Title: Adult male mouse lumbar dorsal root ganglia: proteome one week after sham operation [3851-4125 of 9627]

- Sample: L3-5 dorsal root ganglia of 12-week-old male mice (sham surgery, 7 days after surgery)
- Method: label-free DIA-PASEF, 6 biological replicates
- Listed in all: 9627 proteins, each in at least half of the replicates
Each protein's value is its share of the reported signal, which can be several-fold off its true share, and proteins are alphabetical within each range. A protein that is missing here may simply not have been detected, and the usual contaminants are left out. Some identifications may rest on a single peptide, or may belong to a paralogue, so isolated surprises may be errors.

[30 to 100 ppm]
Gene name	Name
A2m	Alpha-2-macroglobulin-P
Aars2	Alanine--tRNA ligase, mitochondrial
Abcb8	Mitochondrial potassium channel ATP-binding subunit
Acad10	Acyl-CoA dehydrogenase family member 10
Actn3	Alpha-actinin-3
Aida	Axin interactor, dorsalization-associated protein
Akt3	RAC-gamma serine/threonine-protein kinase
Amfr	E3 ubiquitin-protein ligase AMFR
Apoc3	Apolipoprotein C-III
Arhgap19	Rho GTPase-activating protein 19
Arhgef4/Arhgef9/Spata13	Rho guanine nucleotide exchange factor 4
Armc8	Armadillo repeat-containing protein 8
As3mt	Arsenite methyltransferase
Asb6	Ankyrin repeat and SOCS box protein 6
Ascc1	Activating signal cointegrator 1 complex subunit 1
Atf1/Creb1	Cyclic AMP-dependent transcription factor ATF-1
Atp11a	Phospholipid-transporting ATPase IH
Atrx	Transcriptional regulator ATRX
Azgp1	Zinc-alpha-2-glycoprotein
Bcas3	BCAS3 microtubule associated cell migration factor
Bmp2k	BMP-2-inducible protein kinase
Brd3/Brd4	Bromodomain-containing protein 3
Camp	Cathelicidin antimicrobial peptide
Caskin2	Caskin-2
Cbl	E3 ubiquitin-protein ligase CBL
Ccdc9b	Coiled-coil domain-containing protein 9B
Ccny	Cyclin-Y
Ccser2	Serine-rich coiled-coil domain-containing protein 2
Cd2bp2	CD2 antigen cytoplasmic tail-binding protein 2
Cd63	CD63 antigen
Cdh11	Cadherin-11
Cdk5rap2	CDK5 regulatory subunit-associated protein 2
Cep120	Centrosomal protein of 120 kDa
Chat	Choline O-acetyltransferase
Chm	Rab proteins geranylgeranyltransferase component A 1
Clns1a	Methylosome subunit pICln
Cntnap2	Contactin-associated protein-like 2
Coq8a	Atypical kinase COQ8A, mitochondrial
Cox15	Heme A synthase COX15
Cox7a2l	
Crbn	Protein cereblon
Crlf3	Cytokine receptor-like factor 3
Crnkl1	Crooked neck-like protein 1
Cwc15	Spliceosome-associated protein CWC15 homolog
D8Ertd738e	Leydig cell tumor 10 kDa protein homolog
Dap3	Small ribosomal subunit protein mS29
Dcxr	L-xylulose reductase
Dgkg	Diacylglycerol kinase gamma
Dhps	Deoxyhypusine synthase
Dhx29	ATP-dependent RNA helicase DHX29
Dhx57	Putative ATP-dependent RNA helicase DHX57
Dlgap4	Disks large-associated protein 4
Dock4	Dedicator of cytokinesis protein 4
Dpp10/Dpp6	Inactive dipeptidyl peptidase 10
Dpp6	A-type potassium channel modulatory protein DPP6
Dpyd	Dihydropyrimidine dehydrogenase [NADP(+)]
Efemp2	EGF-containing fibulin-like extracellular matrix protein 2
Ell	RNA polymerase II elongation factor ELL
Epb41l1	Band 4.1-like protein 1
Ercc4	DNA repair endonuclease XPF
Exoc5	Exocyst complex component 5
Exog	Nuclease EXOG, mitochondrial
Fbln1	Fibulin-1
Fcho2	F-BAR domain only protein 2
Fgf12	Fibroblast growth factor 12
Fgl2	Fibroleukin
Fkbp9	Peptidyl-prolyl cis-trans isomerase FKBP9
Fuca1	Tissue alpha-L-fucosidase
Gale	UDP-glucose 4-epimerase
Galnt2	Polypeptide N-acetylgalactosaminyltransferase 2
Gan	Gigaxonin
Gcdh	Glutaryl-CoA dehydrogenase, mitochondrial
Get1	Guided entry of tail-anchored proteins factor 1
Gfpt1	Glutamine--fructose-6-phosphate aminotransferase [isomerizing] 1
Glrx	Glutaredoxin-1
Gnpat	Dihydroxyacetone phosphate acyltransferase
Gorasp1	Golgi reassembly-stacking protein 1
Gpcpd1	Glycerophosphocholine phosphodiesterase GPCPD1
Gpr107	Protein GPR107
Gpr89	Golgi pH regulator
Hars2	Histidine--tRNA ligase, mitochondrial
Hectd1	E3 ubiquitin-protein ligase HECTD1
Hecw1	E3 ubiquitin-protein ligase HECW1
Hk3	Hexokinase-3
Hnmt	Histamine N-methyltransferase
Hspbp1	Hsp70-binding protein 1
Irgm1	Immunity-related GTPase family M protein 1
Itga3	Integrin alpha-3
Itgb8	Integrin beta-8
Itm2c	Integral membrane protein 2C
Itpr2/Itpr3	Inositol 1,4,5-trisphosphate-gated calcium channel ITPR2
Jpt1	Jupiter microtubule associated homolog 1
Kctd10	BTB/POZ domain-containing adapter for CUL3-mediated RhoA degradation protein 3
Kctd3	BTB/POZ domain-containing protein KCTD3
Khk	Ketohexokinase
Klc4	Kinesin light chain 4
Klhl22	Kelch-like protein 22
Kpna6	Importin subunit alpha-7
Lactb	Serine beta-lactamase-like protein LACTB, mitochondrial
Lama3	Laminin subunit alpha-3
Lemd3	Inner nuclear membrane protein Man1
Lgals3bp	Galectin-3-binding protein
Limk2	LIM domain kinase 2
Llgl1	Lethal(2) giant larvae protein homolog 1
Lmbrd1	Lysosomal cobalamin transport escort protein LMBD1
Lpcat1	Lysophosphatidylcholine acyltransferase 1
Lsp1	Lymphocyte-specific protein 1
Lyplal1	Lysophospholipase-like protein 1
Lzts2	Leucine zipper putative tumor suppressor 2
Man1a2	Mannosyl-oligosaccharide 1,2-alpha-mannosidase IB
Man1b1	Endoplasmic reticulum mannosyl-oligosaccharide 1,2-alpha-mannosidase
Mansc1	MANSC domain-containing protein 1
Mark2	Serine/threonine-protein kinase MARK2
Mast1	Microtubule-associated serine/threonine-protein kinase 1
Memo1	Protein MEMO1
Mms19	MMS19 nucleotide excision repair protein homolog
Mon2	Protein MON2 homolog
Mospd2	Motile sperm domain-containing protein 2
Mrpl15	Large ribosomal subunit protein uL15m
Mrpl21	Large ribosomal subunit protein bL21m
Mrpl22	Large ribosomal subunit protein uL22m
Mrpl34	Large ribosomal subunit protein bL34m
Mrpl46	Large ribosomal subunit protein mL46
Mrpl50	Large ribosomal subunit protein mL50
Mrps11	Small ribosomal subunit protein uS11m
Mrps21	Small ribosomal subunit protein bS21m
Mrps25	Small ribosomal subunit protein mS25
Mtfr1l	Mitochondrial fission regulator 1-like
Mul1	Mitochondrial ubiquitin ligase activator of NFKB 1
Myl9	Myosin regulatory light polypeptide 9
Myo9b	Unconventional myosin-IXb
Naa20	N-alpha-acetyltransferase 20
Ndufaf4	NADH dehydrogenase [ubiquinone] 1 alpha subcomplex assembly factor 4
Nfic	Nuclear factor 1 C-type
Nhlrc2	NHL repeat-containing protein 2
Nit1	Deaminated glutathione amidase
Nkiras2	NF-kappa-B inhibitor-interacting Ras-like protein 2
Nln	Neurolysin, mitochondrial
Nlrx1	NLR family member X1
Nol11	Nucleolar protein 11
Nosip	Nitric oxide synthase-interacting protein
Nrbp1	Nuclear receptor-binding protein
Nt5c2	Cytosolic purine 5'-nucleotidase
Ntmt1	N-terminal Xaa-Pro-Lys N-methyltransferase 1
Nubp1	Cytosolic Fe-S cluster assembly factor NUBP1
Nudt9	ADP-ribose pyrophosphatase, mitochondrial
Paf1	RNA polymerase II-associated factor 1 homolog
Parvb	Beta-parvin
Pcbd2	Pterin-4-alpha-carbinolamine dehydratase 2
Pcnt	Pericentrin
Pdcd4	Programmed cell death protein 4
Pdcl3	Phosducin-like protein 3
Pdlim2	PDZ and LIM domain protein 2
Pdpk1	3-phosphoinositide-dependent protein kinase 1
Pdzd8	PDZ domain-containing protein 8
Peg3	Paternally-expressed gene 3 protein
Pelo	Protein pelota homolog
Pex3	Peroxisomal biogenesis factor 3
Pf4	Platelet factor 4
Pfkfb2	6-phosphofructo-2-kinase/fructose-2,6-bisphosphatase 2
Phospho1	Phosphoethanolamine/phosphocholine phosphatase
Pik3c3	Phosphatidylinositol 3-kinase catalytic subunit type 3
Pitpnb	Phosphatidylinositol transfer protein beta isoform
Pitpnm1	Membrane-associated phosphatidylinositol transfer protein 1
Pmvk	Phosphomevalonate kinase
Pnpo	Pyridoxine-5'-phosphate oxidase
Poglut3	Protein O-glucosyltransferase 3
Ppfibp1	Liprin-beta-1
Ppip5k1/Ppip5k2	Inositol hexakisphosphate and diphosphoinositol-pentakisphosphate kinase 1
Ppm1f	Protein phosphatase 1F
Ppm1h	Protein phosphatase 1H
Ppp1r12b	Protein phosphatase 1 regulatory subunit 12B
Ppp1r37	Protein phosphatase 1 regulatory subunit 37
Ppp4c	Serine/threonine-protein phosphatase 4 catalytic subunit
Ppp6r1	Serine/threonine-protein phosphatase 6 regulatory subunit 1
Prcp	Lysosomal Pro-X carboxypeptidase
Prodh	Proline dehydrogenase 1, mitochondrial
Prpf3	U4/U6 small nuclear ribonucleoprotein Prp3
Ptges	Prostaglandin E synthase
Ptpn1	Tyrosine-protein phosphatase non-receptor type 1
Ptpra	Receptor-type tyrosine-protein phosphatase alpha
Ptprd/Ptprf	Receptor-type tyrosine-protein phosphatase delta
Rab34	Ras-related protein Rab-34
Rapgef4	Rap guanine nucleotide exchange factor 4
Raver1	Ribonucleoprotein PTB-binding 1
Rbms3	RNA-binding motif, single-stranded-interacting protein 3
Rbp4	Retinol-binding protein 4
Rela	Transcription factor p65
Reps2	RalBP1-associated Eps domain-containing protein 2
Ret	Proto-oncogene tyrosine-protein kinase receptor Ret
Ric3	Protein RIC-3
Rlbp1	Retinaldehyde-binding protein 1
Rnf40	E3 ubiquitin-protein ligase BRE1B
Rundc3a	RUN domain-containing protein 3A
Rusf1	RUS family member 1
Scamp2	Secretory carrier-associated membrane protein 2
Scn2b	Sodium channel regulatory subunit beta-2
Scyl2	SCY1-like protein 2
Secisbp2l	Selenocysteine insertion sequence-binding protein 2-like
Sepsecs	O-phosphoseryl-tRNA(Sec) selenium transferase
Serpini1	Neuroserpin
Sez6l2	Seizure 6-like protein 2
Sf3b6	Splicing factor 3B subunit 6
Sipa1l1	Signal-induced proliferation-associated 1-like protein 1
Skt	Sickle tail protein
Slc25a17	Peroxisomal membrane protein PMP34
Slc25a33/Slc25a36	Solute carrier family 25 member 33
Slc25a46	Mitochondrial outer membrane protein SLC25A46
Slc35b3	Adenosine 3'-phospho 5'-phosphosulfate transporter 2
Slc9a1	Sodium/hydrogen exchanger 1
Smarcd1	SWI/SNF-related matrix-associated actin-dependent regulator of chromatin subfamily D member 1
Smdt1	Essential MCU regulator, mitochondrial
Smg7	Nonsense-mediated mRNA decay factor SMG7
Smpd2	Sphingomyelin phosphodiesterase 2
Smtn	Smoothelin
Snx33	Sorting nexin-33
Sort1	Sortilin
Spats2	Spermatogenesis-associated serine-rich protein 2
Spryd4	SPRY domain-containing protein 4
Sqle	Squalene monooxygenase
Srcin1	SRC kinase signaling inhibitor 1
Stard3nl	STARD3 N-terminal-like protein
Stat5a/Stat5b	Signal transducer and activator of transcription 5A
Stat6	Signal transducer and transcription activator 6
Stau2	Double-stranded RNA-binding protein Staufen homolog 2
Stk25	Serine/threonine-protein kinase 25
Stx18	Syntaxin-18
Stxbp5l	Syntaxin-binding protein 5-like
Sugp1	SURP and G-patch domain-containing protein 1
Supt4h1a/Supt4h1b	Transcription elongation factor SPT4-A
Supv3l1	ATP-dependent RNA helicase SUPV3L1, mitochondrial
Sync	Syncoilin
Synpo	Synaptopodin
Tacc1	Transforming acidic coiled-coil-containing protein 1
Tbc1d10a	TBC1 domain family member 10A
Tbc1d22a	TBC1 domain family member 22A
Tbc1d9/Tbc1d9b	TBC1 domain family member 9
Tceal5	Transcription elongation factor A protein-like 5
Tdrp	Testis development-related protein
Tecpr1	Tectonin beta-propeller repeat-containing protein 1
Tet1	Methylcytosine dioxygenase TET1
Thbd	Thrombomodulin
Thbs1	Thrombospondin-1
Thoc7	THO complex subunit 7 homolog
Timm9	Mitochondrial import inner membrane translocase subunit Tim9
Tma7	Translation machinery-associated protein 7
Tmem126b	Complex I assembly factor TMEM126B, mitochondrial
Tmem214	Transmembrane protein 214
Tmem63c	Osmosensitive cation channel TMEM63C
Tmprss11b	Transmembrane protease serine 11B-like protein
Tnip2	TNFAIP3-interacting protein 2
Tppp2/Tppp3	Tubulin polymerization-promoting protein family member 2
Trappc11	Trafficking protein particle complex subunit 11
Trappc5	Trafficking protein particle complex subunit 5
Trim32	E3 ubiquitin-protein ligase TRIM32
Trip12	E3 ubiquitin-protein ligase TRIP12
Triqk	Triple QxxK/R motif-containing protein
Ttbk1	Tau-tubulin kinase 1
Ttc3	E3 ubiquitin-protein ligase TTC3
Ube2e1/Ube2e2/Ube2e3	Ubiquitin-conjugating enzyme E2 E1
Uck2	Uridine-cytidine kinase 2
Usp8	Ubiquitin carboxyl-terminal hydrolase 8
Vac14	Protein VAC14 homolog
Vps39	Vam6/Vps39-like protein
Wdfy2	WD repeat and FYVE domain-containing protein 2
Wdr13	WD repeat-containing protein 13
Wdr77	Methylosome protein WDR77
Wdr82	WD repeat-containing protein 82
Xpo5	Exportin-5
Xrn2	5'-3' exoribonuclease 2
Yars2	Tyrosine--tRNA ligase, mitochondrial
Ythdc2	3'-5' RNA helicase YTHDC2
Zfand6	AN1-type zinc finger protein 6
Zranb2	Zinc finger Ran-binding domain-containing protein 2
Zw10	Centromere/kinetochore protein zw10 homolog